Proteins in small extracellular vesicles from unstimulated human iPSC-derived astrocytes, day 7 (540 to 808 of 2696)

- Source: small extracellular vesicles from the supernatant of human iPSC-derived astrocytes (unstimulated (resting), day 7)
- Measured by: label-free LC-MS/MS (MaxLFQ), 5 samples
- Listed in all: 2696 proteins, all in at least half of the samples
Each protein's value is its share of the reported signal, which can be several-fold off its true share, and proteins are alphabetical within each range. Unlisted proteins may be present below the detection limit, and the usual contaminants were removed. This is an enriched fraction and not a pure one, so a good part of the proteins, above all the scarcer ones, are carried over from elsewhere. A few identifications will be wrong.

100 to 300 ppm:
Gene name	Name	Usual location
ABCC1	Multidrug resistance-associated protein 1	cell membrane and basolateral cell membrane
ABI2	Abl interactor 2	cytoplasm and nucleus
ABTB3	Ankyrin repeat- and BTB/POZ domain-containing protein 3	membrane
ACLY	ATP-citrate synthase	cytoplasm and cytosol
ACOT7	Cytosolic acyl coenzyme A thioester hydrolase	cytoplasm and cytosol
ADAM17	Disintegrin and metalloproteinase domain-containing protein 17	cell membrane
ADD1	Alpha-adducin	cytoplasm and cytoskeleton
ADD3	Gamma-adducin	cytoplasm and cytoskeleton
ADGRG1	Adhesion G-protein coupled receptor G1	cell membrane and secreted
ADGRL2	Adhesion G protein-coupled receptor L2	postsynaptic cell membrane
AHCYL1	S-adenosylhomocysteine hydrolase-like protein 1	endoplasmic reticulum and cytoplasm
AKR1A1	Aldo-keto reductase family 1 member A1	cytoplasm and cytosol
AKR1B1	Aldo-keto reductase family 1 member B1	cytoplasm
ALDH7A1	Alpha-aminoadipic semialdehyde dehydrogenase	cytoplasm and cytosol
ALDOC	Fructose-bisphosphate aldolase C	
ANKFY1	Rabankyrin-5	cytoplasm and endosome membrane
ANPEP	Aminopeptidase N	cell membrane
ANXA4	Annexin A4	zymogen granule membrane
AOX1	Aldehyde oxidase	cytoplasm
AP2A2	AP-2 complex subunit alpha-2	cell membrane and membrane
AP2M1	AP-2 complex subunit mu	cell membrane and membrane
APEH	Acylamino-acid-releasing enzyme	cytoplasm
APP	Amyloid-beta precursor protein	cell membrane and membrane
ARF4	ADP-ribosylation factor 4	Golgi and membrane
ARPC3	Actin-related protein 2/3 complex subunit 3	cytoplasm and cytoskeleton
ARPC4	Actin-related protein 2/3 complex subunit 4	cytoplasm and cytoskeleton
ARPC5	Actin-related protein 2/3 complex subunit 5	cytoplasm and cytoskeleton
ARVCF	Splicing regulator ARVCF	cell junction and adherens junction
ATP2A2	Sarcoplasmic/endoplasmic reticulum calcium ATPase 2	endoplasmic reticulum and sarcoplasmic reticulum membrane
BHMT	Betaine--homocysteine S-methyltransferase 1	cytoplasm and cytosol
BMP1	Bone morphogenetic protein 1	Golgi and secreted
CA2	Carbonic anhydrase 2	cytoplasm and cell membrane
CAB39	Calcium-binding protein 39	cytoplasm
CAP2	Adenylyl cyclase-associated protein 2	cell membrane
CAPN1	Calpain-1 catalytic subunit	cytoplasm and cell membrane
CAPN5	Calpain-5	
CAPNS1	Calpain small subunit 1	cytoplasm and cell membrane
CAVIN1	Caveolae-associated protein 1	membrane and caveola
CBR1	Carbonyl reductase [NADPH] 1	cytoplasm
CD200	OX-2 membrane glycoprotein	cell membrane
CD58	Lymphocyte function-associated antigen 3	cell membrane
CD82	CD82 antigen	cell membrane and cytoplasmic vesicle
CD99L2	CD99 antigen-like protein 2	cell membrane and cell junction
CDC37	Hsp90 co-chaperone Cdc37	cytoplasm
CDC42BPB	Serine/threonine-protein kinase MRCK beta	cytoplasm and cell membrane
CHMP5	Charged multivesicular body protein 5	cytoplasm and cytosol
CKAP5	Cytoskeleton-associated protein 5	cytoplasm and cytoskeleton
CLTA	Clathrin light chain A	cytoplasmic vesicle membrane and membrane
CMPK1	UMP-CMP kinase	nucleus and cytoplasm
CNN2	Calponin-2	
COL12A1	Collagen alpha-1(XII) chain	secreted and extracellular space
COL18A1	Collagen alpha-1(XVIII) chain	secreted and extracellular space
COPA	Coatomer subunit alpha	cytoplasm and Golgi
COPB2	Coatomer subunit beta'	cytoplasm and cytosol
CPNE1	Copine-1	nucleus and cytoplasm
CRK	Adapter molecule crk	cytoplasm and cell membrane
CRKL	Crk-like protein	
CSE1L	Exportin-2	cytoplasm and nucleus
CSNK2A1/CSNK2A3	Casein kinase II subunit alpha	nucleus
CSRP2	Cysteine and glycine-rich protein 2	nucleus
DBNL	Drebrin-like protein	cytoplasm and cytoskeleton
DDR1	Epithelial discoidin domain-containing receptor 1	cell membrane and secreted
DIP2A	Disco-interacting protein 2 homolog A	cell membrane and mitochondrion
DIP2C	Disco-interacting protein 2 homolog C	
DNAJA2	DnaJ homolog subfamily A member 2	membrane
DNAJC5	DnaJ homolog subfamily C member 5	cytoplasm and cytosol
DNM2	Dynamin-2	cytoplasm and cytoskeleton
DPP3	Dipeptidyl peptidase 3	cytoplasm and cytosol
DYNC1I2	Cytoplasmic dynein 1 intermediate chain 2	cytoplasm and cytoskeleton
EEF1B2	Elongation factor 1-beta	
EFNB1	Ephrin-B1	cell membrane and membrane raft
ELN	Elastin	secreted and extracellular space
EPB41L1	Erythrocyte membrane protein band 4.1 like 1	
EPB41L5	Band 4.1-like protein 5	cytoplasm and cell junction
EPHB3	Ephrin type-B receptor 3	cell membrane and cell projection
EPHB4	Ephrin type-B receptor 4	cell membrane
EPHX1	Epoxide hydrolase 1	microsome membrane and endoplasmic reticulum
EPRS1	Bifunctional glutamate/proline--tRNA ligase	cytoplasm and cytosol
ERBB2	Receptor tyrosine-protein kinase erbB-2	cell membrane and cell projection
EXOC7	Exocyst complex component 7	cytoplasm and cytosol
FAM171A2	Protein FAM171A2	membrane
FAT3	Protocadherin Fat 3	membrane
FKBP3	Peptidyl-prolyl cis-trans isomerase FKBP3	nucleus
FRMD5	FERM domain-containing protein 5	membrane and cell junction
FSTL1	Follistatin-related protein 1	secreted
FTH1	Ferritin heavy chain	cytoplasm and lysosome
FYN	Tyrosine-protein kinase Fyn	cytoplasm and nucleus
FZD7	Frizzled-7	cell membrane and endosome membrane
GARS1	Glycine--tRNA ligase	cytoplasm and cell projection
GART	Trifunctional purine biosynthetic protein adenosine-3	
GBP1	Guanylate-binding protein 1	cytoplasmic vesicle membrane and Golgi
GDF10	Growth/differentiation factor 10	secreted
GMFB	Glia maturation factor beta	
GNG5	Guanine nucleotide-binding protein G(I)/G(S)/G(O) subunit gamma-5	cell membrane
GOLGA7	Golgin subfamily A member 7	Golgi
GPX4	Phospholipid hydroperoxide glutathione peroxidase GPX4	mitochondrion and cytoplasm
GRB2	Growth factor receptor-bound protein 2	nucleus and cytoplasm
GSPT1	Eukaryotic peptide chain release factor GTP-binding subunit ERF3A	
GYS1	Glycogen [starch] synthase, muscle	
HINT1	Adenosine 5'-monophosphoramidase HINT1	cytoplasm and nucleus
IARS1	Isoleucine--tRNA ligase, cytoplasmic	cytoplasm and cytosol
IGF2R	Cation-independent mannose-6-phosphate receptor	Golgi and endosome membrane
IGFBP2	Insulin-like growth factor-binding protein 2	secreted
IL1RAP	Interleukin-1 receptor accessory protein	cell membrane and secreted
IMPDH2	Inosine-5'-monophosphate dehydrogenase 2	cytoplasm and nucleus
IPO9	Importin-9	cytoplasm and nucleus
ITM2C	Integral membrane protein 2C	lysosome and cell membrane
JUP	Junction plakoglobin	cell junction and adherens junction
KIDINS220	Kinase D-interacting substrate of 220 kDa	membrane and late endosome
KIRREL1	Kin of IRRE-like protein 1	cell membrane
LAMA1	Laminin subunit alpha-1	secreted and extracellular space
LAMA2	Laminin subunit alpha-2	secreted and extracellular space
LAP3	Cytosol aminopeptidase	cytoplasm
LASP1	LIM and SH3 domain protein 1	cytoplasm and cell cortex
LIMS1	LIM and senescent cell antigen-like-containing domain protein 1	cell junction and focal adhesion
LOXL2	Lysyl oxidase homolog 2	secreted and extracellular space
LPP	Lipoma-preferred partner	nucleus and cytoplasm
LRRC4B	Leucine-rich repeat-containing protein 4B	membrane and presynaptic cell membrane
LTA4H	Leukotriene A-4 hydrolase	cytoplasm
LY6H	Lymphocyte antigen 6H	cell membrane
MAPRE1	Microtubule-associated protein RP/EB family member 1	cytoplasm and cytoskeleton
MYO1E	Unconventional myosin-Ie	cytoplasm and cytoskeleton
NAMPT	Nicotinamide phosphoribosyltransferase	nucleus and cytoplasm
NAPG	Gamma-soluble NSF attachment protein	membrane and Golgi
NCAM2	Neural cell adhesion molecule 2	cell membrane
NCSTN	Nicastrin	membrane and cytoplasmic vesicle membrane
NEDD4L	E3 ubiquitin-protein ligase NEDD4-like	cytoplasm and Golgi
NEO1	Neogenin	cell membrane
NID1	Nidogen-1	secreted and extracellular space
NLGN4X	Neuroligin-4, X-linked	cell membrane and postsynaptic density membrane
NOS1AP	Carboxyl-terminal PDZ ligand of neuronal nitric oxide synthase protein	cell projection and filopodium
NSF	Vesicle-fusing ATPase	cytoplasm
NTN1	Netrin-1	secreted and cytoplasm
NTRK3	NT-3 growth factor receptor	membrane
NUDC	Nuclear migration protein nudC	cytoplasm and cytoskeleton
NUDT5	ADP-sugar pyrophosphatase	nucleus
NUTF2	Nuclear transport factor 2	cytoplasm and cytosol
OLA1	Obg-like ATPase 1	cytoplasm and nucleus
OTC	Ornithine transcarbamylase, mitochondrial	mitochondrion
PA2G4	Proliferation-associated protein 2G4	cytoplasm and nucleus
PACSIN3	Protein kinase C and casein kinase substrate in neurons protein 3	cytoplasm and cell membrane
PAK2	Serine/threonine-protein kinase PAK 2	cytoplasm and nucleus
PCCB	Propionyl-CoA carboxylase beta chain, mitochondrial	mitochondrion
PCMT1	Protein-L-isoaspartate(D-aspartate) O-methyltransferase	cytoplasm and cytosol
PDGFRB	Platelet-derived growth factor receptor beta	cell membrane and cytoplasmic vesicle
PDIA6	Protein disulfide-isomerase A6	endoplasmic reticulum and cell membrane
PEPD	Xaa-Pro dipeptidase	
PFKL	ATP-dependent 6-phosphofructokinase, liver type	cytoplasm
PFKM	ATP-dependent 6-phosphofructokinase, muscle type	cytoplasm
PGLS	6-phosphogluconolactonase	cytoplasm
PHLDB1	Pleckstrin homology-like domain family B member 1	
PHPT1	14 kDa phosphohistidine phosphatase	cytoplasm
PI4KA	Phosphatidylinositol 4-kinase alpha	cytoplasm and cell membrane
PITPNB	Phosphatidylinositol transfer protein beta isoform	Golgi and endoplasmic reticulum
PLSCR3	Phospholipid scramblase 3	mitochondrion and nucleus
PLXNA3	Plexin-A3	cell membrane
PPP2CB	Serine/threonine-protein phosphatase 2A catalytic subunit beta isoform	cytoplasm and nucleus
PPP2R2A	Serine/threonine-protein phosphatase 2A 55 kDa regulatory subunit B alpha isoform	
PREP	Prolyl endopeptidase	cytoplasm
PRKCSH	Glucosidase 2 subunit beta	endoplasmic reticulum
PSMA1	Proteasome subunit alpha type-1	cytoplasm and nucleus
PSMA3	Proteasome subunit alpha type-3	cytoplasm and nucleus
PSMA4	Proteasome subunit alpha type-4	cytoplasm and nucleus
PSMB1	Proteasome subunit beta type-1	cytoplasm and nucleus
PSMC2	26S proteasome regulatory subunit 7	cytoplasm
PSMC3	26S proteasome regulatory subunit 6A	cytoplasm and nucleus
PSMD1	26S proteasome non-ATPase regulatory subunit 1	
PSMD11	26S proteasome non-ATPase regulatory subunit 11	nucleus and cytoplasm
PSMD13	26S proteasome non-ATPase regulatory subunit 13	
PSMD2	26S proteasome non-ATPase regulatory subunit 2	
PSMD3	26S proteasome non-ATPase regulatory subunit 3	
PTPRE	Receptor-type tyrosine-protein phosphatase epsilon	cell membrane and cytoplasm
PXDN	Peroxidasin homolog	secreted and extracellular space
RAB18	Ras-related protein Rab-18	endoplasmic reticulum and Golgi
RAB21	Ras-related protein Rab-21	endoplasmic reticulum and Golgi
RAB23	Ras-related protein Rab-23	cell membrane and cytoplasm
RAB34	Ras-related protein Rab-34	cytoplasm and Golgi
RAB5A	Ras-related protein Rab-5A	cell membrane and early endosome membrane
RAB5B	Ras-related protein Rab-5B	cell membrane and early endosome membrane
RAB9A	Ras-related protein Rab-9A	cell membrane and endoplasmic reticulum
RANBP1	Ran-specific GTPase-activating protein	
RAP1GDS1	Rap1 GTPase-GDP dissociation stimulator 1	cytoplasm and cytosol
RAP2C	Ras-related protein Rap-2c	cytoplasm and recycling endosome membrane
RAPH1	Ras-associated and pleckstrin homology domains-containing protein 1	cell membrane and cell projection
RARS1	Arginine--tRNA ligase, cytoplasmic	cytoplasm and cytosol
RCN1	Reticulocalbin-1	endoplasmic reticulum
RFTN2	Raftlin-2	cell membrane
RGS12	Regulator of G-protein signaling 12	nucleus and cytoplasm
RHOB	Rho-related GTP-binding protein RhoB	late endosome membrane and cell membrane
ROBO1	Roundabout homolog 1	cell membrane and cell projection
ROCK2	Rho-associated protein kinase 2	cytoplasm and cell membrane
RPL10A	Large ribosomal subunit protein uL1	cytoplasm
RPL12	Large ribosomal subunit protein uL11	cytoplasm
RPL13	Large ribosomal subunit protein eL13	cytoplasm
RPL17	Large ribosomal subunit protein uL22	cytoplasm
RPL18	Large ribosomal subunit protein eL18	cytoplasm and cytosol
RPL4	Large ribosomal subunit protein uL4	cytoplasm
RPL5	Large ribosomal subunit protein uL18	cytoplasm and nucleus
RPL6	Large ribosomal subunit protein eL6	cytoplasm and cytosol
RPL7	Large ribosomal subunit protein uL30	cytoplasm
RPN1	Dolichyl-diphosphooligosaccharide--protein glycosyltransferase subunit 1	endoplasmic reticulum and melanosome
RPS11	Small ribosomal subunit protein uS17	cytoplasm and nucleus
RPS14	Small ribosomal subunit protein uS11	cytoplasm and nucleus
RPS16	Small ribosomal subunit protein uS9	cytoplasm and nucleus
RPS25	Small ribosomal subunit protein eS25	cytoplasm
RPS4X	Small ribosomal subunit protein eS4, X isoform	cytoplasm and nucleus
RPS6	Small ribosomal subunit protein eS6	cytoplasm and nucleus
RPS9	Small ribosomal subunit protein uS4	cytoplasm and nucleus
RPSA	Small ribosomal subunit protein uS2	cell membrane and cytoplasm
RRAS2	Ras-related protein R-Ras2	cell membrane and Golgi
RSU1	Ras suppressor protein 1	
RTCB	RNA-splicing ligase RtcB homolog	nucleus and cytoplasm
RTN3	Reticulon-3	endoplasmic reticulum and Golgi
RUVBL1	RuvB-like 1	nucleus and nucleoplasm
RUVBL2	RuvB-like 2	nucleus and nucleoplasm
S100A16	Protein S100-A16	nucleus and nucleolus
S1PR3	Sphingosine 1-phosphate receptor 3	cell membrane
SARS1	Serine--tRNA ligase, cytoplasmic	cytoplasm and nucleus
SEPTIN9	Septin-9	cytoplasm and cytoskeleton
SERPINB6	Serpin B6	cytoplasm
SFRP1	Secreted frizzled-related protein 1	secreted
SLC16A2	Monocarboxylate transporter 8	cell membrane and apical cell membrane
SLC30A1	Proton-coupled zinc antiporter SLC30A1	cell membrane and basolateral cell membrane
SLC38A2	Sodium-coupled neutral amino acid symporter 2	cell membrane
SLC39A14	Metal cation symporter ZIP14	cell membrane and apical cell membrane
SLC4A7	Sodium bicarbonate cotransporter 3	basolateral cell membrane and apical cell membrane
SLC6A8	Sodium- and chloride-dependent creatine transporter 1	cell membrane and apical cell membrane
SLC6A9	Sodium- and chloride-dependent glycine transporter 1	cell membrane
SLC7A1	High affinity cationic amino acid transporter 1	cell membrane
SNTB1	Beta-1-syntrophin	cell membrane and sarcolemma
SNX3	Sorting nexin-3	early endosome and cytoplasmic vesicle
SRC	Proto-oncogene tyrosine-protein kinase Src	cell membrane and mitochondrion
SRGAP1	SLIT-ROBO Rho GTPase-activating protein 1	
STAM2	Signal transducing adapter molecule 2	cytoplasm and early endosome membrane
STAT1	Signal transducer and activator of transcription 1-alpha/beta	cytoplasm and nucleus
STAT3	Signal transducer and activator of transcription 3	cytoplasm and nucleus
STMN1	Stathmin	cytoplasm and cytoskeleton
STOM	Stomatin	cell membrane and cytoplasm
STRAP	Serine-threonine kinase receptor-associated protein	cytoplasm and nucleus
STX2	Syntaxin-2	membrane
STX4	Syntaxin-4	cell membrane and cell projection
TARS1	Threonine--tRNA ligase 1, cytoplasmic	cytoplasm
TBCA	Tubulin-specific chaperone A	cytoplasm and cytoskeleton
TBCB	Tubulin-folding cofactor B	cytoplasm and cytoskeleton
TFG	Protein TFG	endoplasmic reticulum
TJP1	Tight junction protein 1	cell membrane and cell junction
TMEM132A	Transmembrane protein 132A	Golgi and endoplasmic reticulum
TOLLIP	Toll-interacting protein	cytoplasm and endosome
TOM1L2	TOM1-like protein 2	
TPP2	Tripeptidyl-peptidase 2	cytoplasm and nucleus
TSPAN14	Tetraspanin-14	cell membrane
TUBB3	Tubulin beta-3 chain	cytoplasm and cytoskeleton
TWF1	Twinfilin-1	cytoplasm and cytoskeleton
TXNDC17	Thioredoxin domain-containing protein 17	cytoplasm
UBE2V2	Ubiquitin-conjugating enzyme E2 variant 2	
USP14	Ubiquitin carboxyl-terminal hydrolase 14	cytoplasm and cell membrane
USP9X	Ubiquitin carboxyl-terminal hydrolase 9X	cytoplasm and cytosol
VAMP5	Vesicle-associated membrane protein 5	cell membrane and endomembrane system
VANGL2	Vang-like protein 2	cell membrane
VPS28	Vacuolar protein sorting-associated protein 28 homolog	cell membrane and late endosome membrane
VPS37B	Vacuolar protein sorting-associated protein 37B	late endosome membrane
VPS4B	Vacuolar protein sorting-associated protein 4B	late endosome membrane
VTA1	Vacuolar protein sorting-associated protein VTA1 homolog	cytoplasm and endosome membrane
WASF2	Actin-binding protein WASF2	cytoplasm and cytoskeleton
WDR48	WD repeat-containing protein 48	nucleus and cytoplasm
WLS	Protein wntless homolog	Golgi and cytoplasmic vesicle membrane
XPNPEP1	Xaa-Pro aminopeptidase 1	cytoplasm and cytosol
YARS1	Tyrosine--tRNA ligase, cytoplasmic	cytoplasm and nucleus
ZC3HAV1	Zinc finger CCCH-type antiviral protein 1	cytoplasm and nucleus